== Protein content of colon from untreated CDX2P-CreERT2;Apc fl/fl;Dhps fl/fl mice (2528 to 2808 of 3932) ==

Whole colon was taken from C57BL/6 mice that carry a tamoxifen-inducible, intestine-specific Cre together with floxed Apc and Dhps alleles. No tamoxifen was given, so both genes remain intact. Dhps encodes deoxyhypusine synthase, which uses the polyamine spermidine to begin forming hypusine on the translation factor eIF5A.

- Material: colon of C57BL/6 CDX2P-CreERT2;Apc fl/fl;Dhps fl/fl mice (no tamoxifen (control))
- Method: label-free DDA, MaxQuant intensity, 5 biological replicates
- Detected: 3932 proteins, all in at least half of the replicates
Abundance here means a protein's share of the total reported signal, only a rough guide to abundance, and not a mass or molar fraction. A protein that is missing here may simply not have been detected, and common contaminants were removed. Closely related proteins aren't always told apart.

- Scgn – Secretagogin [12 ppm]
- Efemp1 – EGF-containing fibulin-like extracellular matrix protein 1 [11 ppm]
- Soat1 – Sterol O-acyltransferase 1 [11 ppm]
- Snap29 – Synaptosomal-associated protein 29 [11 ppm, seen in 4 of 5]
- Spint1 – Kunitz-type protease inhibitor 1 [11 ppm]
- Acp2 – Lysosomal acid phosphatase [11 ppm]
- Uba3 – NEDD8-activating enzyme E1 catalytic subunit [11 ppm]
- Camk2g – Calcium/calmodulin-dependent protein kinase type II subunit gamma [11 ppm]
- Ergic3 – Endoplasmic reticulum-Golgi intermediate compartment protein 3 [11 ppm]
- Mybpc2 – Myosin-binding protein C, fast-type [11 ppm]
- Htra2 – Serine protease HTRA2, mitochondrial [11 ppm]
- Ppp4c – Serine/threonine-protein phosphatase 4 catalytic subunit [11 ppm]
- Myoz1 – Myozenin-1 [11 ppm, seen in 4 of 5]
- Vps36 – Vacuolar protein-sorting-associated protein 36 [11 ppm]
- Stk4/Stk3 – Serine/threonine-protein kinase 4 [11 ppm]
- Coq6 – Ubiquinone biosynthesis monooxygenase COQ6, mitochondrial [11 ppm]
- Mrpl45 – Large ribosomal subunit protein mL45 [11 ppm, seen in 4 of 5]
- Itih1 – Inter-alpha-trypsin inhibitor heavy chain H1 [11 ppm]
- Frk – Tyrosine-protein kinase FRK [11 ppm]
- Tmem167a – Protein kish-A [11 ppm]
- Rab4b – Ras-related protein Rab-4B [11 ppm]
- Faah – Fatty-acid amide hydrolase 1 [11 ppm]
- RtcA – RNA 3'-terminal phosphate cyclase [11 ppm]
- Stx5 – Syntaxin-5 [11 ppm]
- Tnks1bp1 – 182 kDa tankyrase-1-binding protein [11 ppm]
- Slc37a2 – Glucose-6-phosphate exchanger SLC37A2 [11 ppm, seen in 3 of 5]
- Aga – N(4)-(beta-N-acetylglucosaminyl)-L-asparaginase [11 ppm, seen in 4 of 5]
- Nup62 – Nuclear pore glycoprotein p62 [11 ppm]
- Hsd17b8 – (3R)-3-hydroxyacyl-CoA dehydrogenase [11 ppm]
- Slc35a1 – CMP-sialic acid transporter [11 ppm]
- Fbll1 – RNA 2'-O-methyltransferase FBLL1 [11 ppm]
- Brox – BRO1 domain-containing protein BROX [11 ppm]
- Poldip2 – Polymerase delta-interacting protein 2 [11 ppm]
- Psap – Prosaposin [11 ppm]
- Ppp1r8 – Nuclear inhibitor of protein phosphatase 1 [11 ppm]
- Map3k20 – Mitogen-activated protein kinase kinase kinase 20 [11 ppm]
- Dynlrb1 – Dynein light chain roadblock-type 1 [11 ppm, seen in 4 of 5]
- Tpmt – Thiopurine S-methyltransferase [11 ppm]
- Zbtb8os – Protein archease [11 ppm, seen in 4 of 5]
- Cirbp – Cold-inducible RNA-binding protein [11 ppm]
- Vps13c – Intermembrane lipid transfer protein VPS13C [11 ppm]
- Tsg101 – Tumor susceptibility gene 101 protein [11 ppm]
- St3gal4 – CMP-N-acetylneuraminate-beta-galactosamide-alpha-2,3-sialyltransferase 4 [11 ppm, seen in 3 of 5]
- Dpp7 – Dipeptidyl peptidase 2 [11 ppm]
- Strn – Striatin [11 ppm]
- Galnt12 – Polypeptide N-acetylgalactosaminyltransferase 12 [11 ppm]
- Arl3 – ADP-ribosylation factor-like protein 3 [11 ppm]
- Cdk5 – Cyclin-dependent kinase 5 [11 ppm]
- Vps16 – Vacuolar protein sorting-associated protein 16 homolog [11 ppm]
- Bpgm – Bisphosphoglycerate mutase [11 ppm]
- Emc7 – Endoplasmic reticulum membrane protein complex subunit 7 [11 ppm]
- Acyp1 – Acylphosphatase-1 [11 ppm]
- Lpcat3 – Lysophospholipid acyltransferase 5 [11 ppm]
- Jagn1 – Protein jagunal homolog 1 [11 ppm]
- P01636 – Ig kappa chain V-V region MOPC 149 [11 ppm, seen in 4 of 5]
- Gosr2 – Golgi SNAP receptor complex member 2 [11 ppm]
- Mrpl39 – Large ribosomal subunit protein mL39 [11 ppm]
- Cpd – Carboxypeptidase D [11 ppm, seen in 4 of 5]
- P2rx4 – P2X purinoceptor 4 [11 ppm]
- Naprt – Nicotinate phosphoribosyltransferase [11 ppm]
- Fnta – Protein farnesyltransferase/geranylgeranyltransferase type-1 subunit alpha [11 ppm]
- Mical1 – [F-actin]-monooxygenase MICAL1 [11 ppm]
- Gng12 – Guanine nucleotide-binding protein G(I)/G(S)/G(O) subunit gamma-12 [11 ppm]
- Tom1 – Target of Myb1 membrane trafficking protein [11 ppm]
- Decr2 – Peroxisomal 2,4-dienoyl-CoA reductase [(3E)-enoyl-CoA-producing] [11 ppm]
- Cd34 – Hematopoietic progenitor cell antigen CD34 [10 ppm]
- Apip – Methylthioribulose-1-phosphate dehydratase [10 ppm]
- Rhot1 – Mitochondrial Rho GTPase 1 [10 ppm]
- Smarce1 – SWI/SNF-related matrix-associated actin-dependent regulator of chromatin subfamily E member 1 [10 ppm]
- Lmf2 – Lipase maturation factor 2 [10 ppm]
- Smad2 – Mothers against decapentaplegic homolog 2 [10 ppm, seen in 4 of 5]
- Alg5 – Dolichyl-phosphate beta-glucosyltransferase [10 ppm]
- Armc1 – Armadillo repeat-containing protein 1 [10 ppm]
- Pds5b – Sister chromatid cohesion protein PDS5 homolog B [10 ppm]
- Nploc4 – Nuclear protein localization protein 4 homolog [10 ppm]
- Ppp1cc – Serine/threonine-protein phosphatase PP1-gamma catalytic subunit [10 ppm]
- Gucy2d – Guanylate cyclase D [10 ppm]
- Tomm20 – Mitochondrial import receptor subunit TOM20 homolog [10 ppm]
- Tspan15 – Tetraspanin-15 [10 ppm]
- Arfip2 – Arfaptin-2 [10 ppm]
- Fadd – FAS-associated death domain protein [10 ppm]
- Nxn – Nucleoredoxin [10 ppm]
- C4b – Complement C4-B [10 ppm]
- Tom1l2 – TOM1-like protein 2 [10 ppm]
- Echdc1 – Ethylmalonyl-CoA decarboxylase [10 ppm]
- Sec16a – Protein transport protein Sec16A [10 ppm]
- Glrx5 – Glutaredoxin-related protein 5, mitochondrial [10 ppm]
- Mrpl10 – Large ribosomal subunit protein uL10m [10 ppm]
- Frg1 – Protein FRG1 [10 ppm, seen in 4 of 5]
- F2 – Prothrombin [10 ppm]
- Polr2h – DNA-directed RNA polymerases I, II, and III subunit RPABC3 [10 ppm]
- Inpp1 – Inositol polyphosphate 1-phosphatase [10 ppm]
- Cyba – Cytochrome b-245 light chain [10 ppm]
- Rnmt – mRNA cap guanine-N(7) methyltransferase [10 ppm]
- Nhej1 – Non-homologous end-joining factor 1 [10 ppm]
- Ube2z – Ubiquitin-conjugating enzyme E2 Z [10 ppm]
- Tnfaip8 – Tumor necrosis factor alpha-induced protein 8 [10 ppm]
- Msrb3 – Methionine-R-sulfoxide reductase B3, mitochondrial [10 ppm]
- Pbdc1 – Protein PBDC1 [10 ppm]
- Nisch – Nischarin [10 ppm]
- Sympk – Symplekin [10 ppm]
- Pde12 – 2',5'-phosphodiesterase 12 [10 ppm]
- Pde3a – cGMP-inhibited 3',5'-cyclic phosphodiesterase 3A [10 ppm]
- Gprc5a – Retinoic acid-induced protein 3 [10 ppm]
- Tbl2 – Transducin beta-like protein 2 [10 ppm]
- Sorl1 – Sortilin-related receptor [10 ppm]
- Gpt – Alanine aminotransferase 1 [10 ppm, seen in 4 of 5]
- Mrpl53 – Large ribosomal subunit protein mL53 [10 ppm]
- Snrpc – U1 small nuclear ribonucleoprotein C [10 ppm]
- Septin6 – Septin-6 [9.9 ppm, seen in 4 of 5]
- Arl2 – ADP-ribosylation factor-like protein 2 [9.9 ppm]
- Gga1 – ADP-ribosylation factor-binding protein GGA1 [9.9 ppm]
- Cask – Peripheral plasma membrane protein CASK [9.9 ppm]
- Mia3 – Transport and Golgi organization protein 1 homolog [9.9 ppm]
- Dock1 – Dedicator of cytokinesis protein 1 [9.8 ppm]
- Dhfr – Dihydrofolate reductase [9.8 ppm]
- Oas3 – 2'-5'-oligoadenylate synthase 3 [9.8 ppm]
- Col15a1 – Collagen alpha-1(XV) chain [9.8 ppm]
- Ddi2 – Protein DDI1 homolog 2 [9.8 ppm]
- Enpp1 – Ectonucleotide pyrophosphatase/phosphodiesterase family member 1 [9.8 ppm]
- Dnm3 – Dynamin-3 [9.8 ppm]
- Relch – RAB11-binding protein RELCH [9.8 ppm]
- Nlrx1 – NLR family member X1 [9.7 ppm]
- Acsf3 – Malonate--CoA ligase ACSF3, mitochondrial [9.7 ppm]
- Mup2 – Major urinary protein 2 [9.7 ppm]
- Hspb7 – Heat shock protein beta-7 [9.6 ppm]
- Sort1 – Sortilin [9.5 ppm]
- Raf1 – RAF proto-oncogene serine/threonine-protein kinase [9.5 ppm]
- Mrps5 – Small ribosomal subunit protein uS5m [9.5 ppm]
- Rragc/Rragd – Ras-related GTP-binding protein C [9.5 ppm]
- Poldip3 – Polymerase delta-interacting protein 3 [9.5 ppm]
- Ipo9 – Importin-9 [9.5 ppm]
- Osbpl2 – Oxysterol-binding protein-related protein 2 [9.5 ppm]
- Fut8 – Alpha-(1,6)-fucosyltransferase [9.5 ppm]
- Mrpl28 – Large ribosomal subunit protein bL28m [9.5 ppm]
- Smarcd2 – SWI/SNF-related matrix-associated actin-dependent regulator of chromatin subfamily D member 2 [9.5 ppm]
- Tjp3 – Tight junction protein ZO-3 [9.4 ppm]
- Mtm1 – Myotubularin [9.4 ppm]
- Sphk2 – Sphingosine kinase 2 [9.4 ppm]
- Rab27a – Ras-related protein Rab-27A [9.4 ppm]
- Ppp6r1 – Serine/threonine-protein phosphatase 6 regulatory subunit 1 [9.4 ppm]
- Nrbp1 – Nuclear receptor-binding protein [9.4 ppm]
- Neu1 – Sialidase-1 [9.4 ppm]
- Apoh – Beta-2-glycoprotein 1 [9.4 ppm]
- Map1lc3b – Microtubule-associated protein 1 light chain 3 beta [9.4 ppm]
- Mecp2 – Methyl-CpG-binding protein 2 [9.4 ppm]
- Lgalsl – Galectin-related protein [9.3 ppm]
- Stk39 – STE20/SPS1-related proline-alanine-rich protein kinase [9.3 ppm]
- Inhca – Inhibitor of carbonic anhydrase [9.3 ppm]
- Bcam – Basal cell adhesion molecule [9.3 ppm, seen in 4 of 5]
- Crat – Carnitine O-acetyltransferase [9.3 ppm]
- Syne2 – Nesprin-2 [9.3 ppm]
- Arglu1 – Arginine and glutamate-rich protein 1 [9.3 ppm]
- Smc4 – Structural maintenance of chromosomes protein 4 [9.3 ppm]
- Lsm4 – U6 snRNA-associated Sm-like protein LSm4 [9.3 ppm]
- Txnrd2 – Thioredoxin reductase 2, mitochondrial [9.2 ppm, seen in 4 of 5]
- Gtf2f2 – General transcription factor IIF subunit 2 [9.2 ppm]
- Sin3a – Paired amphipathic helix protein Sin3a [9.2 ppm]
- Golim4 – Golgi integral membrane protein 4 [9.2 ppm]
- Vti1b – Vesicle transport through interaction with t-SNAREs homolog 1B [9.2 ppm]
- Hspa14 – Heat shock 70 kDa protein 14 [9.2 ppm]
- Tpk1 – Thiamine pyrophosphokinase 1 [9.2 ppm, seen in 4 of 5]
- Trip10 – Cdc42-interacting protein 4 [9.2 ppm]
- Polr2b – DNA-directed RNA polymerase II subunit RPB2 [9.1 ppm]
- Trappc3 – Trafficking protein particle complex subunit 3 [9.1 ppm]
- Ctnnbl1 – Beta-catenin-like protein 1 [9.1 ppm]
- Sun1 – SUN domain-containing protein 1 [9.1 ppm]
- Bles03 – UPF0696 protein C11orf68 homolog [9.1 ppm]
- Prrc2c – Protein PRRC2C [9 ppm]
- Dglucy – D-glutamate cyclase, mitochondrial [9 ppm]
- Fetub – Fetuin-B [9 ppm]
- Sdcbp2 – Syntenin-2 [9 ppm, seen in 4 of 5]
- Apobec2 – C->U-editing enzyme APOBEC-2 [9 ppm]
- Cers6 – Ceramide synthase 6 [9 ppm]
- Mrpl58 – Large ribosomal subunit protein mL62 [9 ppm]
- Top2a – DNA topoisomerase 2-alpha [8.9 ppm]
- Cryzl1 – Quinone oxidoreductase-like protein 1 [8.9 ppm]
- Gmpr – GMP reductase 1 [8.9 ppm]
- Brix1 – Ribosome biogenesis protein BRX1 homolog [8.9 ppm]
- Slc44a2 – Choline transporter-like protein 2 [8.9 ppm]
- Bcl2l14 – Apoptosis facilitator Bcl-2-like protein 14 [8.9 ppm]
- Sppl2a – Signal peptide peptidase-like 2A [8.9 ppm]
- Exosc7 – Exosome complex exonuclease RRP42 [8.9 ppm]
- Mboat1 – Membrane-bound glycerophospholipid O-acyltransferase 1 [8.9 ppm]
- Ear1 – Eosinophil cationic protein 1 [8.8 ppm, seen in 4 of 5]
- Cmtr1 – Cap-specific mRNA (nucleoside-2'-O-)-methyltransferase 1 [8.8 ppm]
- Pafah2 – Platelet-activating factor acetylhydrolase 2, cytoplasmic [8.8 ppm]
- Prkg1 – cGMP-dependent protein kinase 1 [8.8 ppm]
- Ripk3 – Receptor-interacting serine/threonine-protein kinase 3 [8.8 ppm]
- Ppp1r21 – Protein phosphatase 1 regulatory subunit 21 [8.8 ppm, seen in 4 of 5]
- Pcyox1l – Prenylcysteine oxidase 1-like [8.8 ppm, seen in 4 of 5]
- Nfu1 – NFU1 iron-sulfur cluster scaffold homolog, mitochondrial [8.7 ppm]
- Mb – Myoglobin [8.7 ppm, seen in 4 of 5]
- Lipe – Hormone-sensitive lipase [8.7 ppm]
- Abhd12 – Lysophosphatidylserine lipase ABHD12 [8.7 ppm]
- Cog2 – Conserved oligomeric Golgi complex subunit 2 [8.7 ppm]
- Sh3bgr – SH3 domain-binding glutamic acid-rich protein [8.7 ppm]
- Pnkp – Bifunctional polynucleotide phosphatase/kinase [8.7 ppm]
- Agfg1 – Arf-GAP domain and FG repeat-containing protein 1 [8.7 ppm]
- Cops7a – COP9 signalosome complex subunit 7a [8.7 ppm]
- Eps15 – Epidermal growth factor receptor substrate 15 [8.7 ppm]
- Pcyt2 – Ethanolamine-phosphate cytidylyltransferase [8.7 ppm]
- Ldah – Lipid droplet-associated hydrolase [8.6 ppm]
- Mon2 – Protein MON2 homolog [8.6 ppm]
- P03987 – Ig gamma-3 chain C region [8.6 ppm]
- Trappc5 – Trafficking protein particle complex subunit 5 [8.5 ppm]
- Cbl – E3 ubiquitin-protein ligase CBL [8.5 ppm]
- Eif2b4 – Translation initiation factor eIF2B subunit delta [8.5 ppm]
- Ccdc6 – Coiled-coil domain-containing protein 6 [8.5 ppm]
- Ythdf2 – YTH domain-containing family protein 2 [8.5 ppm, seen in 4 of 5]
- Ggt5 – Glutathione hydrolase 5 proenzyme [8.5 ppm]
- Pea15 – Astrocytic phosphoprotein PEA-15 [8.5 ppm, seen in 4 of 5]
- Cav2 – Caveolin-2 [8.5 ppm]
- Clu – Clusterin [8.5 ppm]
- Pml – Protein PML [8.5 ppm]
- Poglut3 – Protein O-glucosyltransferase 3 [8.5 ppm]
- Sart1 – U4/U6.U5 tri-snRNP-associated protein 1 [8.4 ppm]
- Arfgap2 – ADP-ribosylation factor GTPase-activating protein 2 [8.4 ppm]
- Larp4 – La-related protein 4 [8.4 ppm]
- Pef1 – Peflin [8.4 ppm]
- Gatd1 – Glutamine amidotransferase-like class 1 domain-containing protein 1 [8.4 ppm]
- Rad23a – UV excision repair protein RAD23 homolog A [8.4 ppm]
- Denr – Density-regulated protein [8.3 ppm]
- Fam20b – Glycosaminoglycan xylosylkinase [8.3 ppm]
- Smyd5 – Protein-lysine N-trimethyltransferase SMYD5 [8.3 ppm]
- Coq7 – NADPH-dependent 3-demethoxyubiquinone 3-hydroxylase, mitochondrial [8.3 ppm]
- Tmem87a – Transmembrane protein 87A [8.3 ppm]
- Calml4 – Calmodulin-like protein 4 [8.3 ppm]
- Clpx – ATP-dependent clpX-like chaperone, mitochondrial [8.3 ppm]
- Lhpp – Phospholysine phosphohistidine inorganic pyrophosphate phosphatase [8.3 ppm]
- Sirt2 – NAD-dependent protein deacetylase sirtuin-2 [8.3 ppm]
- Bud31 – Protein BUD31 homolog [8.3 ppm]
- Gtf3c4 – General transcription factor 3C polypeptide 4 [8.3 ppm]
- Gadd45gip1 – Large ribosomal subunit protein mL64 [8.3 ppm, seen in 4 of 5]
- Ano10 – Anoctamin-10 [8.3 ppm]
- Hgs – Hepatocyte growth factor-regulated tyrosine kinase substrate [8.3 ppm]
- Mmgt1 – ER membrane protein complex subunit 5 [8.2 ppm]
- Msh2 – DNA mismatch repair protein Msh2 [8.2 ppm]
- Abcb7 – Iron-sulfur clusters transporter ABCB7, mitochondrial [8.2 ppm]
- Ctcf – Transcriptional repressor CTCF [8.2 ppm]
- Otc – Ornithine transcarbamylase, mitochondrial [8.2 ppm, seen in 3 of 5]
- Ube2h – Ubiquitin-conjugating enzyme E2 H [8.2 ppm]
- Sparcl1 – SPARC-like protein 1 [8.2 ppm]
- Itga7 – Integrin alpha-7 [8.2 ppm, seen in 3 of 5]
- Sema4b – Semaphorin-4B [8.2 ppm, seen in 4 of 5]
- Zdhhc13 – Palmitoyltransferase ZDHHC13 [8.2 ppm]
- Oasl2 – 2'-5'-oligoadenylate synthase-like protein 2 [8.1 ppm]
- Trim16 – Tripartite motif-containing protein 16 [8.1 ppm]
- Etv6 – Transcription factor ETV6 [8.1 ppm]
- Pgam5 – Serine/threonine-protein phosphatase PGAM5, mitochondrial [8.1 ppm]
- Hspbp1 – Hsp70-binding protein 1 [8.1 ppm]
- Zfpl1 – Zinc finger protein-like 1 [8.1 ppm]
- Sart3 – Spliceosome associated factor 3, U4/U6 recycling protein [8.1 ppm]
- Syne1 – Nesprin-1 [8 ppm]
- Birc6 – Dual E2 ubiquitin-conjugating enzyme/E3 ubiquitin-protein ligase BIRC6 [8 ppm]
- Micu2 – Calcium uptake protein 2, mitochondrial [8 ppm]
- Atp6v1d – V-type proton ATPase subunit D [8 ppm]
- Acap2 – Arf-GAP with coiled-coil, ANK repeat and PH domain-containing protein 2 [8 ppm]
- Apob – Apolipoprotein B-100 [8 ppm]
- Ppm1b – Protein phosphatase 1B [8 ppm]
- Comtd1 – Catechol O-methyltransferase domain-containing protein 1 [8 ppm]
- Wdr11 – WD repeat-containing protein 11 [8 ppm]
- Nt5c3b – 7-methylguanosine phosphate-specific 5'-nucleotidase [8 ppm]
- Ccdc22 – Coiled-coil domain-containing protein 22 [8 ppm]
- Mrps2 – Small ribosomal subunit protein uS2m [8 ppm]
- Inpp5a – Inositol polyphosphate-5-phosphatase A [8 ppm]
- Art3 – Ecto-ADP-ribosyltransferase 3 [7.9 ppm]
- Nudt5 – ADP-sugar pyrophosphatase [7.9 ppm]
- Vta1 – Vacuolar protein sorting-associated protein VTA1 homolog [7.9 ppm]
- Igbp1 – Immunoglobulin-binding protein 1 [7.9 ppm]
- Mrpl3 – Large ribosomal subunit protein uL3m [7.9 ppm]
- Adpgk – ADP-dependent glucokinase [7.9 ppm]
- Kcnma1 – Calcium-activated potassium channel subunit alpha-1 [7.9 ppm, seen in 4 of 5]
- Mbp – Myelin basic protein [7.9 ppm, seen in 4 of 5]
- Emc10 – ER membrane protein complex subunit 10 [7.9 ppm, seen in 4 of 5]
- Nhp2 – H/ACA ribonucleoprotein complex subunit 2 [7.9 ppm]
- Usp39 – Ubiquitin carboxyl-terminal hydrolase 39 [7.9 ppm]
- H2-Eb1 – H-2 class II histocompatibility antigen, E-B beta chain [7.8 ppm, seen in 4 of 5]
- Pelp1 – Proline-, glutamic acid- and leucine-rich protein 1 [7.8 ppm]
- Acp5 – Tartrate-resistant acid phosphatase type 5 [7.8 ppm]
- Plek – Pleckstrin [7.8 ppm, seen in 4 of 5]